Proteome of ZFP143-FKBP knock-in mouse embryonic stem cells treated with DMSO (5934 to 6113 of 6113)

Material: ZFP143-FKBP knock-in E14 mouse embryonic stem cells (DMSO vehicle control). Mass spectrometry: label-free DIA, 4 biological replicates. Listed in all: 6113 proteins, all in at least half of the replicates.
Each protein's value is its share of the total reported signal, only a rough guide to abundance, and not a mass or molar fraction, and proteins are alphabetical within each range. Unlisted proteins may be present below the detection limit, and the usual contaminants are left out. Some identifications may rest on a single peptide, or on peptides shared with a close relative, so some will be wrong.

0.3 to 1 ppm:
Acap1; Alkbh8; Appl2; Arhgap25; Art2b/Art2a; Asap2; Atf6; Atp6ap2; Bdp1; Bex4; Cacna1a; Casp9; Ccdc190; Ccdc34; Ccdc92; Cdc25a; Cdc42ep5; Cenpp; Cep112; Cep63; Cfap97; Clcn6; Clmn; Cnp; Cntnap5c; Coq8b; Cox20; Cradd; Cramp1; Dbn1.
Dcp1b; Dcun1d2; Dhx34; Dnase2; Dync2i1; Dzip3; Eng; Fam110b; Fam219b; Fchsd2; Fkbp7; Flad1; Foxn3; Gabarap; Gap43; Gba2; Gen1; Gimap8; Gli3; Gnpda2; Golim4; Gprasp1; Heatr6; Hemk1; Ikbkb; Ilrun; Kctd10; Klf3; Kmt2c; L3mbtl3.
Lrch3; Lrrc45; Mfsd1; Micu1; Mier3; Mllt3; Mmadhc; Mpnd; Mthfs; Mturn; Nab2; Ndufaf6; Nfic; Nfkbib; Otud1; Pfn2; Pja2; Plcl2; Plpp1; Pou4f2; Ppp2r5b; Prepl; Prkcz; Ptprg; Uncharacterized protein KIAA0930 homolog (Q3UE31); Ralbp1; Rap1gap2; Rc3h2; Repin1; Rims2.
Rnf10; Rnf187; Rp2; Rsph6a; Sav1; Sec22a; Sepsecs; Shkbp1; Simc1; Slc19a2; Slc39a6; Snx10; Sox15/Sox2; Sprtn; Spryd7; Srgap3; Stk25; Syt1; Tbc1d20; Tfb1m; Them6; Tmeff1; Tmem134; Traf4; Trex1; Ttc33; Ttll4; Twnk; Txnrd3; Ube2e1.
Ubn1; Ubr3; Usp42; Vamp7; Vangl2; Vps13c; Wars2; Wdr19; Wdr6; Xpo6; Ybx2; Zbed3; Zbtb43; Zbtb9; Zdhhc16; Zfhx3; Znf354a; Znf436; Znf787; Zrsr2-ps1; Zscan12; Zswim8.

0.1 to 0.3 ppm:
Arhgef3; Atp7a; Baiap2l1; Cc2d2a; Cdc42se1; Chfr; Cnksr3; Coq8a; Dcaf10; Efcab5; Ercc4; Fam118a; Frmd6; Hps6; Lcor; Lpin3.
Lrsam1; Lyrm9; Neil3; Ptpn13; Reck; Rfxap; Rnf14; Senp6; Slc39a8; Snrnp48; Trdn; Usp53; Zfp184; Znf260; Znf518a.

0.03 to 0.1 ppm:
Armcx3; Cdc25c; Rbak; Rnaseh1; Sema4d; Znf507.

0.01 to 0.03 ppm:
Lgalsl.